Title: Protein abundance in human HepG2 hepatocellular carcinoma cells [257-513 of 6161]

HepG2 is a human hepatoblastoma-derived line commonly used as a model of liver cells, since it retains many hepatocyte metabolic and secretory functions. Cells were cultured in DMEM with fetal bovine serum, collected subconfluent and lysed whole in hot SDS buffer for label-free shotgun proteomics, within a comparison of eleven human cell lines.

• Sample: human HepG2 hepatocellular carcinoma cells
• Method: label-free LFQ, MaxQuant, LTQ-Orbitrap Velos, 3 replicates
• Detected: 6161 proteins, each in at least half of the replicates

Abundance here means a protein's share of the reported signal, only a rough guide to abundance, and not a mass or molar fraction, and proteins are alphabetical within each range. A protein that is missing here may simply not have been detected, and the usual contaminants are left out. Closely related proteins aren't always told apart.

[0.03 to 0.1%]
Symbol	Accession	Description
ACAA2	P42765	3-ketoacyl-CoA thiolase, mitochondrial
ACSL4	O60488	Long-chain-fatty-acid--CoA ligase 4
ACSS1	Q9NUB1	Acetyl-coenzyme A synthetase 2-like, mitochondrial
ACTR3	P61158	Actin-related protein 3
ACY1	Q03154	Aminoacylase-1
AGMAT	Q9BSE5	Guanidino acid hydrolase, mitochondrial
AHSA1	O95433	Activator of 90 kDa heat shock protein ATPase homolog 1
AIFM1	O95831	Apoptosis-inducing factor 1, mitochondrial
AIFM2	Q9BRQ8	Ferroptosis suppressor protein 1
AIMP1	Q12904	Aminoacyl tRNA synthase complex-interacting multifunctional protein 1
AK1	P00568	Adenylate kinase isoenzyme 1
AK2	P54819	Adenylate kinase 2, mitochondrial
AK3	Q9UIJ7	GTP:AMP phosphotransferase AK3, mitochondrial
AKR1C2	P52895	Aldo-keto reductase family 1 member C2
ALDH6A1	Q02252	Methylmalonate-semialdehyde/malonate-semialdehyde dehydrogenase [acylating], mitochondrial
ALDH7A1	P49419	Alpha-aminoadipic semialdehyde dehydrogenase
ANP32B	Q92688	Acidic leucine-rich nuclear phosphoprotein 32 family member B
ARHGDIA	P52565	Rho GDP-dissociation inhibitor 1
ASAH1	Q13510	Acid ceramidase
ASNS	P08243	Asparagine synthetase [glutamine-hydrolyzing]
ATP2A2	P16615	Sarcoplasmic/endoplasmic reticulum calcium ATPase 2
ATP5F1C	P36542	ATP synthase F(1) complex subunit gamma, mitochondrial
ATP5PB	P24539	ATP synthase peripheral stalk subunit b, mitochondrial
BOP1	Q14137	Ribosome biogenesis protein BOP1
BZW1	Q7L1Q6	eIF5-mimic protein 2
C4A	P0C0L4	Complement C4-A
CACYBP	Q9HB71	Calcyclin-binding protein
CALU	O43852	Calumenin
CAP1	Q01518	Adenylyl cyclase-associated protein 1
CAPN1	P07384	Calpain-1 catalytic subunit
CAPZB	P47756	F-actin-capping protein subunit beta
CBX3	Q13185	Chromobox protein homolog 3
CCT8	P50990	T-complex protein 1 subunit theta
CLIC4	Q9Y696	Chloride intracellular channel protein 4
CNDP2	Q96KP4	Cytosolic non-specific dipeptidase
CNP	P09543	2',3'-cyclic-nucleotide 3'-phosphodiesterase
COPB1	P53618	Coatomer subunit beta
COPG1	Q9Y678	Coatomer subunit gamma-1
CS	O75390	Citrate synthase, mitochondrial
CSE1L	P55060	Exportin-2
CSNK2A1/CSNK2A3	P68400	Casein kinase II subunit alpha
CSNK2A2	P19784	Casein kinase II subunit alpha'
CTNNB1	P35222	Catenin beta-1
CTSB	P07858	Cathepsin B
CTSD	P07339	Cathepsin D
CYB5A	P00167	Cytochrome b5
DDOST	P39656	Dolichyl-diphosphooligosaccharide--protein glycosyltransferase 48 kDa subunit
DDT/DDTL	P30046	D-dopachrome decarboxylase
DDX17	Q92841	Probable ATP-dependent RNA helicase DDX17
DDX39A	O00148	ATP-dependent RNA helicase DDX39A
DDX39B	Q13838	Spliceosome RNA helicase DDX39B
DDX5	P17844	Probable ATP-dependent RNA helicase DDX5
DDX52	Q9Y2R4	Probable ATP-dependent RNA helicase DDX52
DHX9	Q08211	ATP-dependent RNA helicase A
DKC1	O60832	H/ACA ribonucleoprotein complex subunit DKC1
DLD	P09622	Dihydrolipoyl dehydrogenase, mitochondrial
DNAJC3	Q13217	DnaJ homolog subfamily C member 3
DPYSL2	Q16555	Dihydropyrimidinase-related protein 2
DSP	P15924	Desmoplakin
DSTN	P60981	Destrin
ECI1	P42126	Enoyl-CoA delta isomerase 1, mitochondrial
EEF1D	P29692	Elongation factor 1-delta
EFTUD2	Q15029	116 kDa U5 small nuclear ribonucleoprotein component
EIF3C/EIF3CL	Q99613	Eukaryotic translation initiation factor 3 subunit C
EIF3I	Q13347	Eukaryotic translation initiation factor 3 subunit I
EIF3M	Q7L2H7	Eukaryotic translation initiation factor 3 subunit M
EIF4A3	P38919	Eukaryotic initiation factor 4A-III
EIF5B	O60841	Eukaryotic translation initiation factor 5B
EIF6	P56537	Eukaryotic translation initiation factor 6
EPPK1	P58107	Epiplakin
ERLIN2	O94905	Erlin-2
ETFB	P38117	Electron transfer flavoprotein subunit beta
EZR	P15311	Ezrin
FABP1	P07148	Fatty acid-binding protein, liver
FDXR	P22570	NADPH:adrenodoxin oxidoreductase, mitochondrial
FKBP3	Q00688	Peptidyl-prolyl cis-trans isomerase FKBP3
FKBP4	Q02790	Peptidyl-prolyl cis-trans isomerase FKBP4
FN1	P02751	Fibronectin
FTL	P02792	Ferritin light chain
FUS	P35637	RNA-binding protein FUS
G3BP1	Q13283	Ras GTPase-activating protein-binding protein 1
GALM	Q96C23	Galactose mutarotase
GGH	Q92820	Gamma-glutamyl hydrolase
GLB1	P16278	Beta-galactosidase
GLS	O94925	Glutaminase kidney isoform, mitochondrial
GMDS	O60547	GDP-mannose 4,6 dehydratase
GMPS	P49915	GMP synthase [glutamine-hydrolyzing]
GPT2	Q8TD30	Alanine aminotransferase 2
GRPEL1	Q9HAV7	GrpE protein homolog 1, mitochondrial
GSPT1	P15170	Eukaryotic peptide chain release factor GTP-binding subunit ERF3A
GSR	P00390	Glutathione reductase, mitochondrial
H1-2	P16403	Histone H1.2
H2AC11/H2AC18/H2AC20/…	P0C0S8	Histone H2A type 1
HACD3	Q9P035	Very-long-chain (3R)-3-hydroxyacyl-CoA dehydratase 3
HDGF	P51858	Hepatoma-derived growth factor
HEATR1	Q9H583	HEAT repeat-containing protein 1
HGD	Q93099	Homogentisate 1,2-dioxygenase
HINT1	P49773	Adenosine 5'-monophosphoramidase HINT1
HMGB1/HMGB1P1	P09429	High mobility group protein B1
HNRNPA1	P09651	Heterogeneous nuclear ribonucleoprotein A1
HNRNPDL	O14979	Heterogeneous nuclear ribonucleoprotein D-like
HNRNPF	P52597	Heterogeneous nuclear ribonucleoprotein F
HNRNPL	P14866	Heterogeneous nuclear ribonucleoprotein L
HNRNPM	P52272	Heterogeneous nuclear ribonucleoprotein M
HSD17B10	Q99714	3-hydroxyacyl-CoA dehydrogenase type-2
HSD17B4	P51659	Peroxisomal multifunctional enzyme type 2
IARS2	Q9NSE4	Isoleucine--tRNA ligase, mitochondrial
IDH3B	O43837	Isocitrate dehydrogenase [NAD] subunit beta, mitochondrial
IGF2R	P11717	Cation-independent mannose-6-phosphate receptor
IMMT	Q16891	MICOS complex subunit MIC60
IMPDH2	P12268	Inosine-5'-monophosphate dehydrogenase 2
IPO7	O95373	Importin-7
ISYNA1	Q9NPH2	Inositol-3-phosphate synthase 1
KARS1	Q15046	Lysine--tRNA ligase
KIF5B	P33176	Kinesin-1 heavy chain
LAMB1	P07942	Laminin subunit beta-1
LARS1	Q9P2J5	Leucine--tRNA ligase, cytoplasmic
LETM1	O95202	Mitochondrial proton/calcium exchanger protein
LMAN1	P49257	Protein ERGIC-53
LMNB2	Q03252	Lamin-B2
LRPAP1	P30533	Alpha-2-macroglobulin receptor-associated protein
LRRC59	Q96AG4	Leucine-rich repeat-containing protein 59
MACROH2A1	O75367	Core histone macro-H2A.1
MAOB	P27338	Amine oxidase [flavin-containing] B
MAPK1	P28482	Mitogen-activated protein kinase 1
MDH1	P40925	Malate dehydrogenase, cytoplasmic
MOGS	Q13724	Mannosyl-oligosaccharide glucosidase
MPST	P25325	3-mercaptopyruvate sulfurtransferase
MRTO4	Q9UKD2	mRNA turnover protein 4 homolog
MT-CO2	P00403	Cytochrome c oxidase subunit 2
MTAP	Q13126	S-methyl-5'-thioadenosine phosphorylase
MTCH2	Q9Y6C9	Mitochondrial carrier homolog 2
MTTP	P55157	Microsomal triglyceride transfer protein large subunit
MYBBP1A	Q9BQG0	Myb-binding protein 1A
MYDGF	Q969H8	Myeloid-derived growth factor
NAMPT	P43490	Nicotinamide phosphoribosyltransferase
NAT10	Q9H0A0	RNA cytidine acetyltransferase
NDUFS3	O75489	NADH dehydrogenase [ubiquinone] iron-sulfur protein 3, mitochondrial
NDUFV1	P49821	NADH dehydrogenase [ubiquinone] flavoprotein 1, mitochondrial
NIP7	Q9Y221	60S ribosome subunit biogenesis protein NIP7 homolog
NIPSNAP1	Q9BPW8	Protein NipSnap homolog 1
NSF	P46459	Vesicle-fusing ATPase
NUDC	Q9Y266	Nuclear migration protein nudC
NUDT5	Q9UKK9	ADP-sugar pyrophosphatase
NUP205	Q92621	Nuclear pore complex protein Nup205
NUTF2	P61970	Nuclear transport factor 2
OGDH	Q02218	2-oxoglutarate dehydrogenase complex component E1
OTUB1	Q96FW1	Ubiquitin thioesterase OTUB1
PABPC1/PABPC3	P11940	Polyadenylate-binding protein 1
PARK7	Q99497	Parkinson disease protein 7
PC	P11498	Pyruvate carboxylase, mitochondrial
PCMT1	P22061	Protein-L-isoaspartate(D-aspartate) O-methyltransferase
PFAS	O15067	Phosphoribosylformylglycinamidine synthase
PFN1	P07737	Profilin-1
PGLS	O95336	6-phosphogluconolactonase
PGM1	P36871	Phosphoglucomutase-1
PGM2	Q96G03	Phosphopentomutase
PLIN2	Q99541	Perilipin-2
PNPO	Q9NVS9	Pyridoxine-5'-phosphate oxidase
PPA1	Q15181	Inorganic pyrophosphatase
PPP2CB	P62714	Serine/threonine-protein phosphatase 2A catalytic subunit beta isoform
PRDX3	P30048	Thioredoxin-dependent peroxide reductase, mitochondrial
PRDX5	P30044	Peroxiredoxin-5, mitochondrial
PRMT1	Q99873	Protein arginine N-methyltransferase 1
PSMA2	P25787	Proteasome subunit alpha type-2
PSMA4	P25789	Proteasome subunit alpha type-4
PSMA5	P28066	Proteasome subunit alpha type-5
PSMA7	O14818	Proteasome subunit alpha type-7
PSMC4	P43686	26S proteasome regulatory subunit 6B
PSMC5	P62195	26S proteasome regulatory subunit 8
PSMD1	Q99460	26S proteasome non-ATPase regulatory subunit 1
PSMD13	Q9UNM6	26S proteasome non-ATPase regulatory subunit 13
PSMD2	Q13200	26S proteasome non-ATPase regulatory subunit 2
PSMD3	O43242	26S proteasome non-ATPase regulatory subunit 3
PSMD6	Q15008	26S proteasome non-ATPase regulatory subunit 6
PSME2	Q9UL46	Proteasome activator complex subunit 2
PSPH	P78330	Phosphoserine phosphatase
PUF60	Q9UHX1	Poly(U)-binding-splicing factor PUF60
QARS1	P47897	Glutamine--tRNA ligase
QPRT	Q15274	Nicotinate-nucleotide pyrophosphorylase [carboxylating]
RAB10	P61026	Ras-related protein Rab-10
RAB5C	P51148	Ras-related protein Rab-5C
RAN	P62826	GTP-binding nuclear protein Ran
RANBP1	P43487	Ran-specific GTPase-activating protein
RANBP2	P49792	E3 SUMO-protein ligase RanBP2
ROCK2	O75116	Rho-associated protein kinase 2
RPL10A	P62906	Large ribosomal subunit protein uL1
RPL13A	P40429	Large ribosomal subunit protein uL13
RPL23A	P62750	Large ribosomal subunit protein uL23
RPL27	P61353	Large ribosomal subunit protein eL27
RPL27A	P46776	Large ribosomal subunit protein uL15
RPL30	P62888	Large ribosomal subunit protein eL30
RPL9	P32969	Large ribosomal subunit protein uL6
RPS11	P62280	Small ribosomal subunit protein uS17
RPS12	P25398	Small ribosomal subunit protein eS12
RPS13	P62277	Small ribosomal subunit protein uS15
RPS15A	P62244	Small ribosomal subunit protein uS8
RPS18	P62269	Small ribosomal subunit protein uS13
RPS3A	P61247	Small ribosomal subunit protein eS1
RRP12	Q5JTH9	RRP12-like protein
RSL1D1	O76021	Ribosomal L1 domain-containing protein 1
RTRAF	Q9Y224	RNA transcription, translation and transport factor protein
SAMHD1	Q9Y3Z3	Deoxynucleoside triphosphate triphosphohydrolase SAMHD1
SAR1A	Q9NR31	Small COPII coat GTPase SAR1A
SDHA	P31040	Succinate dehydrogenase [ubiquinone] flavoprotein subunit, mitochondrial
SEC63	Q9UGP8	Translocation protein SEC63 homolog
SEPTIN2	Q15019	Septin-2
SERBP1	Q8NC51	SERPINE1 mRNA-binding protein 1
SERPINA3	P01011	Alpha-1-antichymotrypsin
SERPINB1	P30740	Leukocyte elastase inhibitor
SF3B1	O75533	Splicing factor 3B subunit 1
SFPQ	P23246	Splicing factor, proline- and glutamine-rich
SHMT2	P34897	Serine hydroxymethyltransferase, mitochondrial
SLC25A3	Q00325	Solute carrier family 25 member 3
SLC25A5	P05141	ADP/ATP translocase 2
SLC3A2	P08195	Amino acid transporter heavy chain SLC3A2
SNRPC	P09234	U1 small nuclear ribonucleoprotein C
SOD1	P00441	Superoxide dismutase [Cu-Zn]
SRRT	Q9BXP5	Serrate RNA effector molecule homolog
ST13/ST13P5/ST13P4	P50502	Hsc70-interacting protein
STOM	P27105	Stomatin
STRAP	Q9Y3F4	Serine-threonine kinase receptor-associated protein
SUB1	P53999	Activated RNA polymerase II transcriptional coactivator p15
SULT1A1	P50225	Sulfotransferase 1A1
SULT2A1	Q06520	Sulfotransferase 2A1
SURF4	O15260	Surfeit locus protein 4
TKFC	Q3LXA3	Triokinase/FMN cyclase
TLN1	Q9Y490	Talin-1
TOMM70	O94826	Mitochondrial import receptor subunit TOM70
TPM2	P07951	Tropomyosin beta chain
TPP1	O14773	Tripeptidyl-peptidase 1
TPR	P12270	Nucleoprotein TPR
TRIM28	Q13263	Transcription intermediary factor 1-beta
TRIM4	Q9C037	E3 ubiquitin-protein ligase TRIM4
TUBB	P07437	Tubulin beta chain
TUBB8/TUBB8B	Q3ZCM7	Tubulin beta-8 chain
U2AF2	P26368	Splicing factor U2AF 65 kDa subunit
UBE2L3	P68036	Ubiquitin-conjugating enzyme E2 L3
UBE2N/UBE2NL	P61088	Ubiquitin-conjugating enzyme E2 N
UBR4	Q5T4S7	E3 ubiquitin-protein ligase UBR4
UGP2	Q16851	UTP--glucose-1-phosphate uridylyltransferase
UQCRC1	P31930	Cytochrome b-c1 complex subunit 1, mitochondrial
UQCRC2	P22695	Cytochrome b-c1 complex subunit 2, mitochondrial
USP14	P54578	Ubiquitin carboxyl-terminal hydrolase 14
USP7	Q93009	Ubiquitin carboxyl-terminal hydrolase 7
VDAC1	P21796	Non-selective voltage-gated ion channel VDAC1
VDAC2	P45880	Non-selective voltage-gated ion channel VDAC2
VIL1	P09327	Villin-1
VSNL1	P62760	Visinin-like protein 1
WARS1	P23381	Tryptophan--tRNA ligase, cytoplasmic
XPO5	Q9HAV4	Exportin-5
XPOT	O43592	Exportin-T
XRCC5	P13010	X-ray repair cross-complementing protein 5
YARS2	Q9Y2Z4	Tyrosine--tRNA ligase, mitochondrial
YWHAB	P31946	14-3-3 protein beta/alpha
YWHAQ	P27348	14-3-3 protein theta
ZMPSTE24	O75844	CAAX prenyl protease 1 homolog